# CTNND1 Catenin delta 1, Canis lupus

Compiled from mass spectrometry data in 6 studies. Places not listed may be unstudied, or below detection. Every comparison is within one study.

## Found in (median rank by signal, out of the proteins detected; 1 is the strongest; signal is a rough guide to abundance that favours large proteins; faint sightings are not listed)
* mammary tumor [#270 of 2000 (1 study)]
* endothelial colony-forming cells [#870 of 7200 (1 study)]
* SI-6 cells (Canis lupus familiaris with Influenza A virus) [#520 of 1300 (1 study)]
* MDCK cells (Canis lupus familiaris with Influenza A virus) [#600 of 1300 (1 study)]

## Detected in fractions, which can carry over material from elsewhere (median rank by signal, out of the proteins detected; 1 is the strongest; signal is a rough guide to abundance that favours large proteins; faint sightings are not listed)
* distal colon, mucus [#340 of 3600 (1 study)]
* proximal colon, mucus [#380 of 3200 (1 study)]
* MDCK cells, extracellular vesicles [#230 of 780 (1 study)]
* ileum, mucus [#590 of 3100 (1 study)]
* jejunum, mucus [#640 of 3500 (1 study)]
* duodenum, mucus [#930 of 3300 (1 study)]

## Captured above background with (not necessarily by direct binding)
* OSBP-TurboID vs wild-type cells without TurboID [streptavidin pull-downs from canine MDCK cells stably expressing OSBP-TurboID-HA vs streptavidin pull-downs from wild-type canine MDCK cells without TurboID]: 13× (n=3)